Staphylococcus aureus SAOUHSC_00405, Uncharacterized lipoprotein SAOUHSC_00405 [Q2G0W9]

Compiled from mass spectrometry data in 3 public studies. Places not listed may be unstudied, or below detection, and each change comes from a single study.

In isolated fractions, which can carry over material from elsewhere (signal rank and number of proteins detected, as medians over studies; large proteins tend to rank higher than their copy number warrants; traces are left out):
* cultured cells, culture medium: #140 of 590 (1 study)

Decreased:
* Staphylococcus aureus USA300 JE2 strains grown in Mueller-Hinton broth | monensin-resistant mutant 2 vs susceptible parent strain | 1.5-fold (n=2)
* Staphylococcus aureus USA300 JE2 strains grown in Mueller-Hinton broth | monensin-resistant mutant 3 vs susceptible parent strain | 1.4-fold (n=2)
* Staphylococcus aureus NCTC 8325 cultures in stationary growth phase | 3.13 µM I16 vs DMSO, stationary phase | 2.4-fold (n=3)